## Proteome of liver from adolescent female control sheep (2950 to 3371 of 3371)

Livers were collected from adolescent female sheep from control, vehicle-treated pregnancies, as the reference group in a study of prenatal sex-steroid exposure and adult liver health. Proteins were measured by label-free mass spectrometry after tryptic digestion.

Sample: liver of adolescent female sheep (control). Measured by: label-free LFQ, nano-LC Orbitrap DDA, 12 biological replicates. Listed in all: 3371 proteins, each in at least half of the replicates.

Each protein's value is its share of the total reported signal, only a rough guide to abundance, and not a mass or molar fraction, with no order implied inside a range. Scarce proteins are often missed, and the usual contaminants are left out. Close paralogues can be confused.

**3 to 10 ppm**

| gene | description | matched species |
| --- | --- | --- |
| ADD3 | Adducin 3 | Bos taurus |
| APPL1 | Uncharacterized protein | Sus scrofa |
| ARHGEF1 | Rho guanine nucleotide exchange factor 1 | Ovis aries |
| C1QA | Complement C1q A chain | Ovis aries |
| CA3 | Carbonic anhydrase 3 | Equus caballus |
| CELF1 | CUGBP Elav-like family member 1 | Bos taurus |
| CYP1A1 | Cytochrome P450 | Sus scrofa |
| DCTPP1 | dCTP pyrophosphatase 1 | Bos taurus |
| E6 | Protein E6 | Equus caballus papillomavirus 5 |
| EFEMP1 | EGF containing fibulin like extracellular matrix protein 1 | Ovis aries |
| GANAB | Neutral alpha-glucosidase AB | Sus scrofa |
| HS1BP3 | HCLS1 binding protein 3 | Bos taurus |
| LOC511936 | Cytochrome P450 2J2 | Bos taurus |
| MCM3 | DNA helicase | Ovis aries |
| MECP2 | Methyl-CpG-binding protein 2 | Sus scrofa |
| OPG150 | Intermediate transcription factor 3 large subunit | Vaccinia virus |
| POLA1 | DNA polymerase | Ovis aries |
| POLR2J | DNA-directed RNA polymerase II subunit RPB11 | Bos taurus |
| PSPC1 | Paraspeckle component 1 | Bos taurus |
| PUS1 | tRNA pseudouridine synthase | Equus caballus |
| SARNP | SAP domain containing ribonucleoprotein | Sus scrofa |
| SELENOO | Uncharacterized protein | Bos taurus |
| SF3A2 | Splicing factor 3A subunit 2 | Bos taurus |
| SNRPG | Small nuclear ribonucleoprotein G | Bos taurus |
| TSTA3 | Tissue specific transplantation antigen P35B | Bos taurus |
| USP15 | Ubiquitin carboxyl-terminal hydrolase 15 | Bos taurus |
| VPS25 | Vacuolar protein sorting 25 homolog | Sus scrofa |
| ZYX | Zyxin | Ovis aries |

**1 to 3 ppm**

| symbol | protein | matched species |
| --- | --- | --- |
| AASS | Alpha-aminoadipic semialdehyde synthase, mitochondrial | Bos taurus |
| ABCB11 | ATP binding cassette subfamily B member 11 | Ovis aries |
| ABCC6 | ATP binding cassette subfamily C member 6 | Ovis aries |
| ACAD10 | Acyl-CoA dehydrogenase family member 10 | Sus scrofa |
| ACBD3 | Acyl-CoA binding domain containing 3 | Ovis aries |
| ACOT6 | Uncharacterized protein | Bos taurus |
| ADA | Adenosine deaminase | Ovis aries |
| ADAM10 | Disintegrin and metalloproteinase domain-containing protein 10 | Bos taurus |
| ADK | Uncharacterized protein | Bos taurus |
| AFM | Afamin | Ovis aries |
| AGA | N(4)-(Beta-N-acetylglucosaminyl)-L-asparaginase | Sus scrofa |
| AK1 | Adenylate kinase isoenzyme 1 | Bos taurus |
| ALDH18A1 | Delta-1-pyrroline-5-carboxylate synthase | Bos taurus |
| AMFR | Autocrine motility factor receptor | Bos taurus |
| ANKMY2 | Ankyrin repeat and MYND domain containing 2 | Ovis aries |
| ANO6 | Anoctamin | Ovis aries |
| APOA2 | Apolipoprotein A2 | Ovis aries |
| APOM | Apolipoprotein M | Bos taurus |
| ARHGAP17 | Rho GTPase activating protein 17 | Bos taurus |
| ARID3A | AT-rich interaction domain 3A | Bos taurus |
| ARL1 | ADP-ribosylation factor-like protein 1 | Bos taurus |
| ARRDC4 | Arrestin domain containing 4 | Ovis aries |
| ATG7 | Autophagy related 7 | Ovis aries |
| ATP6V0D1 | V-type proton ATPase subunit d 1 | Bos taurus |
| BABAM1 | BRISC and BRCA1-A complex member 1 | Bos taurus |
| bcnt | Bcnt protein | Capra hircus |
| BID | BH3 interacting domain death agonist | Ovis aries |
| BPIFB2 | Uncharacterized protein | Sus scrofa |
| BROX | BRO1 domain and CAAX motif containing | Bos taurus |
| C12orf10 | Chromosome 12 open reading frame 10 | Ovis aries |
| C16H5orf51 | Uncharacterized protein | Ovis aries |
| C9orf64 | Chromosome 9 open reading frame 64 | Sus scrofa |
| CAPN5 | Calpain 5 | Sus scrofa |
| CAPRIN1 | Caprin-1 | Bos taurus |
| CARD19 | Caspase recruitment domain-containing protein 19 | Bos taurus |
| CASP8 | Caspase 8 | Ovis aries |
| CC2D1A | Coiled-coil and C2 domain containing 1A | Ovis aries |
| CCDC25 | Coiled-coil domain-containing protein 25 | Bos taurus |
| CCDC93 | Coiled-coil domain containing 93 | Bos taurus |
| CDIPT | CDP-diacylglycerol--inositol 3-phosphatidyltransferase | Bos taurus |
| CHMP6 | Charged multivesicular body protein 6 | Bos taurus |
| CHTOP | Chromatin target of PRMT1 protein | Bos taurus |
| CLPTM1L | CLPTM1 like | Ovis aries |
| COL18A1 | Collagen type XVIII alpha 1 chain | Ovis aries |
| COL6A1 | Collagen type VI alpha 1 chain | Equus caballus |
| COMMD3 | COMM domain-containing protein 3 | Bos taurus |
| COMMD5 | COMM domain containing 5 | Ovis aries |
| CPSF3 | Cleavage and polyadenylation specific factor 3 | Sus scrofa |
| CRELD2 | Cysteine rich with EGF like domains 2 | Ovis aries |
| CRKL | CRK like proto-oncogene, adaptor protein | Sus scrofa |
| CTSV | Cathepsin V | Equus caballus |
| CYR61 | Cysteine rich angiogenic inducer 61 | Ovis aries |
| DCPS | Decapping enzyme, scavenger | Ovis aries |
| DCTN1 | Dynactin subunit 1 | Bos taurus |
| DCUN1D1 | DCN1-like protein | Bos taurus |
| DDX18 | RNA helicase | Bos taurus |
| DHODH | Dihydroorotate dehydrogenase (quinone) | Ovis aries |
| DHRS12 | Dehydrogenase/reductase 12 | Ovis aries |
| DMAC2 | Distal membrane-arm assembly complex protein 2 | Bos taurus |
| DOHH | Deoxyhypusine hydroxylase | Sus scrofa |
| DOLPP1 | Dolichyldiphosphatase 1 | Bos taurus |
| DRB1 | MHC class II antigen | Ovis aries |
| DRG2 | Developmentally-regulated GTP-binding protein 2 | Bos taurus |
| DYNC1LI2 | Uncharacterized protein | Sus scrofa |
| EARS2 | Glutamyl-tRNA synthetase 2, mitochondrial | Equus caballus |
| EARS2 | Glutamyl-tRNA synthetase 2, mitochondrial | Bos taurus |
| EEF1E1 | Eukaryotic translation elongation factor 1 epsilon 1 | Bos taurus |
| EFNB1 | Ephrin-B1 | Bos taurus |
| EGR2 | Early growth response 2 | Bos taurus |
| EIF2B5 | Eukaryotic translation initiation factor 2B subunit epsilon | Bos taurus |
| ELP1 | Elongator complex protein 1 | Bos taurus |
| EMC2 | ER membrane protein complex subunit 2 | Bos taurus |
| EPN1 | Epsin 1 | Sus scrofa |
| EPS15L1 | Epidermal growth factor receptor pathway substrate 15 like 1 | Ovis aries |
| ERLIN1 | Erlin-1 | Capra hircus |
| ESAM | Endothelial cell adhesion molecule | Ovis aries |
| EXOC2 | Exocyst complex component 2 | Ovis aries |
| F13A1 | Coagulation factor XIII A chain | Ovis aries |
| F6VDI5 | 6-pyruvoyl tetrahydrobiopterin synthase | Equus caballus |
| FADS2 | Acyl-CoA 6-desaturase | Bos taurus |
| FAK | Adhesion kinase isoform b | Capra hircus |
| FAM114A1 | Protein FAM114A2 | Bos taurus |
| FAM114A2 | Family with sequence similarity 114 member A2 | Equus caballus |
| FAM8A1 | Family with sequence similarity 8 member A1 | Bos taurus |
| FAM96B | Family with sequence similarity 96 member B | Ovis aries |
| FEN1 | Flap endonuclease 1 | Ovis aries |
| FERMT3 | Fermitin family homolog 3 | Bos taurus |
| FGD2 | FYVE, RhoGEF and PH domain containing 2 | Ovis aries |
| FUBP1 | Far upstream element binding protein 1 | Equus caballus |
| FUBP3 | Far upstream element binding protein 3 | Sus scrofa |
| FYCO1 | FYVE and coiled-coil domain containing 1 | Ovis aries |
| G3BP2 | G3BP stress granule assembly factor 2 | Ovis aries |
| G3N234 | Uncharacterized protein | Bos taurus |
| GAPDH | Glyceraldehyde-3-phosphate dehydrogenase | Sus scrofa |
| GAPVD1 | GTPase-activating protein and VPS9 domain-containing protein 1 | Bos taurus |
| GBA | Glucosylceramidase | Ovis aries |
| GCN1 | GCN1, eIF2 alpha kinase activator homolog | Bos taurus |
| GGT5 | Gamma-glutamyltransferase 5 | Ovis aries |
| GK | Uncharacterized protein | Sus scrofa |
| GM2A | GM2 ganglioside activator | Ovis aries |
| GMPR | GMP reductase | Bos taurus |
| GOLPH3 | Golgi phosphoprotein 3 | Bos taurus |
| GPD1L | Glycerol-3-phosphate dehydrogenase | Bos taurus |
| GTF2F2 | General transcription factor IIF subunit 2 | Bos taurus |
| GTF2I | General transcription factor II-I | Bos taurus |
| HAO2 | 2-Hydroxyacid oxidase 2 | Bos taurus |
| HAT1 | Histone acetyltransferase type B catalytic subunit | Bos taurus |
| HAX1 | HCLS1-associated protein X-1 | Bos taurus |
| HCK | Tyrosine-protein kinase | Bos taurus |
| HDDC3 | HD domain containing 3 | Bos taurus |
| HDGFL2 | HDGF like 2 | Ovis aries |
| HECTD1 | HECT domain E3 ubiquitin protein ligase 1 | Equus caballus |
| HEXB | Beta-hexosaminidase | Bos taurus |
| HMGB2 | High mobility group protein B2 | Bos taurus |
| HNRNPA0 | Heterogeneous nuclear ribonucleoprotein A0 | Bos taurus |
| HNRNPUL1 | HNRNPUL1 protein | Bos taurus |
| HSP90B1 | Endoplasmin | Bos taurus |
| HSPA4 | Uncharacterized protein | Bos taurus |
| HSPH1 | Heat shock protein 105 kDa | Bos taurus |
| IFITM3 | Interferon-induced transmembrane protein 3 | Capra hircus |
| IGL@ | Immunoglobulin light chain, lambda gene cluster | Bos taurus |
| INPP5F | Inositol polyphosphate-5-phosphatase F | Equus caballus |
| IST1 | IST1 homolog | Bos taurus |
| ITGA5 | Integrin alpha-5 | Bos taurus |
| KANK2 | KN motif and ankyrin repeat domains 2 | Ovis aries |
| KLHL14 | Kelch like family member 14 | Bos taurus |
| KPNA1 | Importin subunit alpha-5 | Bos taurus |
| LAMP1 | Lysosomal associated membrane protein 1 | Ovis aries |
| LARP1 | La ribonucleoprotein domain family member 1 | Bos taurus |
| LOC100064919 | Uricase | Equus caballus |
| LOC100513346 | Mitochondria-associated granulocyte macrophage CSF-signaling molecule | Equus caballus |
| LOC100513346 | Coronin | Sus scrofa |
| LOC101105810 | Uncharacterized protein | Ovis aries |
| LOC101107508 | Uncharacterized protein | Ovis aries |
| LOC101111190 | Uncharacterized protein | Ovis aries |
| LOC101117163 | UDP-glucuronosyltransferase | Ovis aries |
| LOC101119611 | Uncharacterized protein | Ovis aries |
| LOC616332 | LOC616332 protein | Sus scrofa |
| LRRC47 | Leucine rich repeat containing 47 | Ovis aries |
| LRRFIP1 | LRR binding FLII interacting protein 1 | Ovis aries |
| LSM7 | LSM7 homolog, U6 small nuclear RNA and mRNA degradation associated | Sus scrofa |
| LTBP4 | Latent transforming growth factor beta binding protein 4 | Ovis aries |
| MCM4 | DNA helicase | Ovis aries |
| METAP2 | Methionine aminopeptidase 2 | Bos taurus |
| MGC133950 | Uncharacterized protein MGC133950 | Bos taurus |
| MGC160092 | MGC160092 protein | Bos taurus |
| MIEN1 | Migration and invasion enhancer 1 | Ovis aries |
| MMS19 | MMS19 homolog, cytosolic iron-sulfur assembly component | Ovis aries |
| MOGAT1 | 2-acylglycerol O-acyltransferase 1 | Bos taurus |
| MOGS | Mannosyl-oligosaccharide glucosidase | Sus scrofa |
| MOGS | Mannosyl-oligosaccharide glucosidase | Equus caballus |
| MRPS27 | Mitochondrial ribosomal protein S27 | Ovis aries |
| MRPS28 | Mitoribosomal protein ms28, mrps28 | Sus scrofa |
| MRPS6 | Mitochondrial ribosomal protein S6 | Ovis aries |
| MST1 | Hepatocyte growth factor-like protein | Bos taurus |
| MT-ND2 | NADH-ubiquinone oxidoreductase chain 2 | Ovis aries |
| MTSS1 | MTSS1, I-BAR domain containing | Bos taurus |
| MVP | Major vault protein | Bos taurus |
| NAA50 | N-alpha-acetyltransferase 50 | Bos taurus |
| NAT10 | RNA cytidine acetyltransferase | Ovis aries |
| NCF2 | Neutrophil cytosolic factor 2 | Ovis aries |
| NDUFB1 | NADH dehydrogenase [ubiquinone] 1 beta subcomplex subunit 1 | Bos taurus |
| NENF | Neudesin | Equus caballus |
| NFIC | Nuclear factor 1 | Equus caballus |
| NGEF | Uncharacterized protein | Bos taurus |
| NINJ1 | Ninjurin 1 | Bos taurus |
| NMT2 | Glycylpeptide N-tetradecanoyltransferase 2 | Bos taurus |
| NOSIP | Nitric oxide synthase-interacting protein | Equus caballus |
| NQO2 | N-ribosyldihydronicotinamide:quinone reductase 2 | Equus caballus |
| NUB1 | NEDD8 ultimate buster 1 | Bos taurus |
| NUP107 | Nucleoporin 107 | Ovis aries |
| NUP210 | Nucleoporin 210 | Sus scrofa |
| NUP93 | Nuclear pore complex protein Nup93 | Bos taurus |
| OGDH | 2-oxoglutarate dehydrogenase, mitochondrial | Sus scrofa |
| PALLD | Palladin, cytoskeletal associated protein | Ovis aries |
| PAPSS1 | 3-phosphoadenosine 5-phosphosulfate synthase 1 | Ovis aries |
| PBXIP1 | PBX homeobox interacting protein 1 | Ovis aries |
| PCBD2 | Pterin-4 alpha-carbinolamine dehydratase 2 | Equus caballus |
| PDE12 | Phosphodiesterase 12 | Ovis aries |
| PEF1 | Penta-EF-hand domain containing 1 | Sus scrofa |
| PEMT | Phosphatidylethanolamine N-methyltransferase | Bos taurus |
| PEX5 | Peroxisomal targeting signal 1 receptor | Bos taurus |
| PGM3 | Phosphoacetylglucosamine mutase | Ovis aries |
| PIP4K2A | Phosphatidylinositol 5-phosphate 4-kinase type-2 alpha | Sus scrofa |
| PIP5K1C | Phosphatidylinositol-4-phosphate 5-kinase type 1 gamma | Sus scrofa |
| PITRM1 | Pitrilysin metallopeptidase 1 | Bos taurus |
| PLA2G4A | Phospholipase A2 | Ovis aries |
| PLCB3 | Phosphoinositide phospholipase C | Bos taurus |
| PLCL2 | Phosphoinositide phospholipase C | Ovis aries |
| PLD3 | 5'-3' exonuclease PLD3 | Bos taurus |
| PLRG1 | Pleiotropic regulator 1 | Bos taurus |
| PLTP | Phospholipid transfer protein | Equus caballus |
| PLXNB2 | Plexin B2 | Ovis aries |
| PPP2R5D | PPP2R5D protein | Bos taurus |
| PPP4R2 | Protein phosphatase 4 regulatory subunit 2 | Sus scrofa |
| PPP6R1 | Protein phosphatase 6 regulatory subunit 1 | Ovis aries |
| PRAME | Uncharacterized protein | Bos taurus |
| PREY | Protein preY, mitochondrial | Bos taurus |
| PRRC2A | Uncharacterized protein | Bos taurus |
| PSMG1 | Proteasome assembly chaperone 1 | Bos taurus |
| PSMG2 | Proteasome assembly chaperone 2 | Bos taurus |
| PTGFRN | Prostaglandin F2 receptor inhibitor | Ovis aries |
| PTPRK | Protein tyrosine phosphatase, receptor type K | Equus caballus |
| Q6IED6 | Putative 6-16 protein | Ovis aries |
| RAB8A | Ras-related protein Rab-8A | Bos taurus |
| RABGGTA | Geranylgeranyl transferase type-2 subunit alpha | Bos taurus |
| RAD54L2 | RAD54 like 2 (S. cerevisiae) | Sus scrofa |
| RAPH1 | Ras association (RalGDS/AF-6) and pleckstrin homology domains 1 | Bos taurus |
| RBM8A | RNA-binding protein 8A | Bos taurus |
| RCC1 | Regulator of chromosome condensation 1 | Ovis aries |
| REEP5 | Receptor expression-enhancing protein | Ovis aries |
| REXO2 | Oligoribonuclease, mitochondrial | Bos taurus |
| RIN3 | Ras and Rab interactor 3 | Ovis aries |
| RIOX1 | Ribosomal oxygenase 1 | Bos taurus |
| RNF123 | Ring finger protein 123 | Ovis aries |
| RPA2 | Replication protein A2 | Ovis aries |
| RPS26 | 40S ribosomal protein S26 | Ovis aries |
| RRAGC | Ras related GTP binding C | Sus scrofa |
| RTN3 | Reticulon-3 | Bos taurus |
| S100A9 | Protein S100 | Ovis aries |
| SAFB | Scaffold attachment factor B | Sus scrofa |
| SAMHD1 | SAM and HD domain containing deoxynucleoside triphosphate triphosphohydrolase 1 | Ovis aries |
| SART1 | SART1, U4/U6.U5 tri-snRNP-associated protein 1 | Ovis aries |
| SC5 | Cathelin-related peptide SC5 | Ovis aries |
| SCYL2 | SCY1 like pseudokinase 2 | Sus scrofa |
| SDCBP | Syndecan binding protein | Bos taurus |
| SDHD | Succinate dehydrogenase [ubiquinone] cytochrome b small subunit, mitochondrial | Ovis aries |
| SEC23B | Sec23 homolog B, coat complex II component | Ovis aries |
| SERHL2 | Serine hydrolase like 2 | Sus scrofa |
| SERPINF1 | Pigment epithelium-derived factor | Bos taurus |
| SERPINF1 | Pigment epithelium-derived factor | Sus scrofa |
| SFXN2 | Sideroflexin | Ovis aries |
| SHC1 | SHC adaptor protein 1 | Equus caballus |
| SKIC8 | Superkiller complex protein 8 | Bos taurus |
| SLC16A1 | Solute carrier family 16 member 1 | Ovis aries |
| SLC27A6 | Solute carrier family 27 member 6 | Ovis aries |
| SLC43A3 | Uncharacterized protein | Ovis aries |
| SLC6A11 | Transporter | Bos taurus |
| SLK | STE20 like kinase | Ovis aries |
| SMARCC2 | SWI/SNF related, matrix associated, actin dependent regulator of chromatin subfamily c member 2 | Ovis aries |
| SMC2 | Structural maintenance of chromosomes protein | Ovis aries |
| SMU1 | WD40 repeat-containing protein SMU1 | Bos taurus |
| SNRNP70 | U1 small nuclear ribonucleoprotein 70 kDa | Bos taurus |
| SNRPB2 | U2 small nuclear ribonucleoprotein B-like protein | Equus caballus |
| SPARC | SPARC | Bos taurus |
| SPATS2L | Spermatogenesis associated serine rich 2 like | Ovis aries |
| STAT5A | Signal transducer and activator of transcription | Ovis aries |
| SULT1C2 | Sulfotransferase | Ovis aries |
| SUPT5H | Transcription elongation factor SPT5 | Sus scrofa |
| TANGO2 | Transport and Golgi organization protein 2 homolog | Bos taurus |
| TBCD | Tubulin folding cofactor D | Ovis aries |
| TERF2 | Telomeric repeat binding factor 2 | Ovis aries |
| TIPRL | TIP41, TOR signaling pathway regulator-like (S. cerevisiae) | Bos taurus |
| TJP2 | Tight junction protein 2 | Ovis aries |
| TMEM126A | Transmembrane protein 126A | Bos taurus |
| TMX2 | Thioredoxin-related transmembrane protein 2 | Bos taurus |
| TNRC6B | Trinucleotide repeat containing 6B | Ovis aries |
| TNS1 | Tensin-1 | Bos taurus |
| TOR1A | Torsin | Bos taurus |
| TRIM21 | Tripartite motif containing 21 | Ovis aries |
| TROVE2 | TROVE domain family member 2 | Bos taurus |
| TRPM2 | Transient receptor potential cation channel subfamily M member 2 | Ovis aries |
| TTC37 | Tetratricopeptide repeat domain 37 | Bos taurus |
| TXNRD2 | Thioredoxin reductase 2 | Equus caballus |
| U2SURP | U2 snRNP associated SURP domain containing | Equus caballus |
| UBE2Z | Ubiquitin conjugating enzyme E2 Z | Equus caballus |
| UBE4A | Ubiquitination factor E4A | Equus caballus |
| UBXN1 | UBX domain-containing protein 1 | Bos taurus |
| UGT1A4 | UDP-glucuronosyltransferase | Ovis aries |
| UNC45A | Unc-45 myosin chaperone A | Ovis aries |
| USP47 | Ubiquitin specific peptidase 47 | Ovis aries |
| VAC14 | Vac14, PIKFYVE complex component | Ovis aries |
| VP2 | Outer capsid protein | African horse sickness virus 2 |
| VP5 | Outer capsid protein | African horse sickness virus 9 |
| W5NRR0 | Uncharacterized protein | Ovis aries |
| W5NX73 | Uncharacterized protein | Ovis aries |
| W5NYN9 | Uncharacterized protein | Ovis aries |
| W5P9T4 | Uncharacterized protein | Ovis aries |
| W5PBG1 | Uncharacterized protein | Ovis aries |
| W5PZ10 | Uncharacterized protein | Ovis aries |
| W5Q9W2 | Uncharacterized protein | Ovis aries |
| W5QCI8 | Uncharacterized protein | Ovis aries |
| XPNPEP2 | X-prolyl aminopeptidase 2 | Ovis aries |
| YES1 | Tyrosine-protein kinase | Bos taurus |
| YKT6 | Synaptobrevin homolog YKT6 | Bos taurus |
| ZC3HAV1 | Zinc finger CCCH-type containing, antiviral 1 | Bos taurus |
| ZNF326 | DBIRD complex subunit ZNF326 | Bos taurus |
| ZNF496 | Zinc finger protein 496 | Equus caballus |
| ZNF512B | Zinc finger protein 512B | Equus caballus |

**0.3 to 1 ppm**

| gene name | description | matched species |
| --- | --- | --- |
| A0A287ARR8 | Uncharacterized protein | Sus scrofa |
| A1YZ34 | Xanthine oxidoreductase | Capra hircus |
| ACOX2 | Acyl-coenzyme A oxidase | Bos taurus |
| ACTR1B | Beta-centractin | Bos taurus |
| ADO | 2-aminoethanethiol dioxygenase | Bos taurus |
| ALDH9A1 | Aldehyde dehydrogenase 9 family member A1 | Ovis aries |
| ASIP | Agouti-signaling protein | Bos taurus |
| ATG7 | Autophagy related 7 | Equus caballus |
| C1GALT1 | Glycoprotein-N-acetylgalactosamine 3-beta-galactosyltransferase 1 | Bos taurus |
| CASTOR1 | Cytosolic arginine sensor for mTORC1 subunit 1 | Ovis aries |
| CENPU | Centromere protein U | Bos taurus |
| CKAP4 | Cytoskeleton associated protein 4 | Equus caballus |
| CNOT9 | CCR4-NOT transcription complex subunit 9 | Bos taurus |
| CPSF2 | Uncharacterized protein | Equus caballus |
| CST3 | Cystatin-C | Bos taurus |
| CYB561D2 | Transmembrane reductase CYB561D2 | Bos taurus |
| DNAJA3 | DnaJ heat shock protein family (Hsp40) member A3 | Sus scrofa |
| DPY30 | Protein dpy-30 homolog | Bos taurus |
| DUSP9 | Dual specificity protein phosphatase | Bos taurus |
| EDEM3 | alpha-1,2-Mannosidase | Ovis aries |
| ENPP3 | Ectonucleotide pyrophosphatase/phosphodiesterase 3 | Ovis aries |
| F6QZ61 | NADP-dependent oxidoreductase domain-containing protein | Equus caballus |
| FGGY | FGGY carbohydrate kinase domain containing | Sus scrofa |
| FOXRED1 | FAD-dependent oxidoreductase domain-containing protein 1 | Bos taurus |
| FTO | Fat mass and obesity associated protein | Sus scrofa |
| GABARAPL1/GABARAP | Gamma-aminobutyric acid receptor-associated protein-like 1 | Bos taurus |
| GCN1 | GCN1, eIF2 alpha kinase activator homolog | Equus caballus |
| GGH | Gamma-glutamyl hydrolase | Bos taurus |
| HDAC10 | Histone deacetylase | Ovis aries |
| HINT3 | Histidine triad nucleotide binding protein 3 | Ovis aries |
| HK3 | Hexokinase 3 | Ovis aries |
| HSBP1 | Uncharacterized protein | Sus scrofa |
| HSPBP1 | HSPA (Heat shock 70kDa) binding protein, cytoplasmic cochaperone 1 | Bos taurus |
| IDNK | Gluconokinase | Bos taurus |
| IQGAP1 | IQ motif containing GTPase activating protein 1 | Bos taurus |
| IRF2BP2 | Interferon regulatory factor 2 binding protein 2 | Bos taurus |
| IRF6 | Interferon regulatory factor 6 | Bos taurus |
| K9KDH2 | Mitochondrial import inner membrane translocase subunit Tim9 B-like protein | Equus caballus |
| KPNA3 | Importin subunit alpha | Sus scrofa |
| LOC100062545 | Olfactory receptor | Equus caballus |
| LOC101119566 | Olfactory receptor | Bos taurus |
| LRRC47 | LRRC47 protein | Bos taurus |
| LYAR | Ly1 antibody reactive | Ovis aries |
| LYVE1 | Lymphatic vessel endothelial hyaluronic acid receptor 1 | Bos taurus |
| MALSU1 | Mitochondrial assembly of ribosomal large subunit 1 | Ovis aries |
| MAN2A1 | Alpha-mannosidase | Sus scrofa |
| MAN2B1 | Lysosomal alpha-mannosidase | Bos taurus |
| METTL13 | eEF1A lysine and N-terminal methyltransferase | Bos taurus |
| MITF | Microphthalmia-associated transcription factor variant MITF-M(+) | Equus caballus |
| MTA2 | Metastasis associated 1 family member 2 | Bos taurus |
| MTARC2 | Mitochondrial amidoxime reducing component 2 | Bos taurus |
| NDUFA7 | NADH dehydrogenase [ubiquinone] 1 alpha subcomplex subunit 7 | Bos taurus |
| NECTIN3 | Nectin cell adhesion molecule 3 | Bos taurus |
| NFIB | Nuclear factor 1 B-type | Bos taurus |
| NGEF | Neuronal guanine nucleotide exchange factor | Ovis aries |
| NUBP2 | Cytosolic Fe-S cluster assembly factor NUBP2 | Bos taurus |
| NUSAP1 | Nucleolar and spindle associated protein 1 | Ovis aries |
| PDS5B | PDS5 cohesin associated factor B | Sus scrofa |
| PHKA2 | Phosphorylase b kinase regulatory subunit | Ovis aries |
| PPP1R14B | Protein phosphatase 1 regulatory subunit 14B | Sus scrofa |
| PPP2R5E | Serine/threonine-protein phosphatase 2A 56 kDa regulatory subunit epsilon isoform | Bos taurus |
| PRMT9 | Protein arginine methyltransferase 9 | Ovis aries |
| PTMS | Parathymosin | Bos taurus |
| RANGAP1 | Ran GTPase activating protein 1 | Bos taurus |
| RB1 | RB transcriptional corepressor 1 | Bos taurus |
| RCSD1 | RCSD domain containing 1 | Ovis aries |
| RRAGA | Ras-related GTP-binding protein A | Bos taurus |
| SLC38A3 | Solute carrier family 38 member 3 | Ovis aries |
| SMCR8 | Smith-Magenis syndrome chromosome region, candidate 8 | Ovis aries |
| SMUG1 | Single-strand-selective monofunctional uracil-DNA glycosylase 1 | Equus caballus |
| SNTA1 | Uncharacterized protein | Sus scrofa |
| SOWAHC | Sosondowah ankyrin repeat domain family member C | Ovis aries |
| STAT5B | Signal transducer and activator of transcription 5B | Sus scrofa |
| STK24 | Serine/threonine kinase 24 | Sus scrofa |
| SYNJ2BP | Synaptojanin-2-binding protein | Bos taurus |
| TBC1D10B | TBC1 domain family member 10B | Ovis aries |
| TBCE | Tubulin folding cofactor E | Ovis aries |
| TOMM20 | Mitochondrial import receptor subunit TOM20 homolog | Bos taurus |
| TWF1 | Twinfilin actin binding protein 1 | Equus caballus |
| UQCRQ | Ubiquinol-cytochrome c reductase complex III subunit VII | Ovis aries |
| VPS36 | Vacuolar protein sorting 36 homolog | Ovis aries |
| WIPF1 | WAS/WASL interacting protein family member 1 | Sus scrofa |

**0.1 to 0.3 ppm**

| gene or accession | description | matched species |
| --- | --- | --- |
| A0A287A239 | Uncharacterized protein | Sus scrofa |
| ASF1B | Histone chaperone ASF1B | Bos taurus |
| CBX1 | Uncharacterized protein | Bos taurus |
| D2HGDH | D-2-hydroxyglutarate dehydrogenase, mitochondrial | Bos taurus |
| FITM2 | Fat storage inducing transmembrane protein 2 | Ovis aries |
| G5E604 | Ig-like domain-containing protein | Bos taurus |
| GPRC5C | G-protein coupled receptor family C group 5 member C | Bos taurus |
| HVCN1 | Hydrogen voltage gated channel 1 | Sus scrofa |
| NPEPL1 | Aminopeptidase-like 1 | Bos taurus |
| NUP54 | Uncharacterized protein | Sus scrofa |
| PTCD3 | Small ribosomal subunit protein mS39 | Bos taurus |
| RDH13 | Retinol dehydrogenase 13 | Bos taurus |
| SEC16B | Protein transport protein sec16 | Ovis aries |
| SIGLEC1 | Sialic acid binding Ig like lectin 1 | Ovis aries |
| SLC29A1 | Solute carrier family 29 member 1 | Capra hircus |
| SLC44A3 | Solute carrier family 44 member 3 | Equus caballus |
| TXNL4A | Thioredoxin like 4A | Bos taurus |
| UBE2S | Ubiquitin-conjugating enzyme E2 S | Bos taurus |
| W5Q8A9 | Uncharacterized protein | Ovis aries |

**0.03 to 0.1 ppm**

| id | protein |
| --- | --- |
| ATG9B | Autophagy-related protein 9 |
| LGALS8 | Galectin |
| W5P374 | Ribosomal protein L15 |

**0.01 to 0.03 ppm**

| gene | name |
| --- | --- |
| PLS1 | Plastin 1 |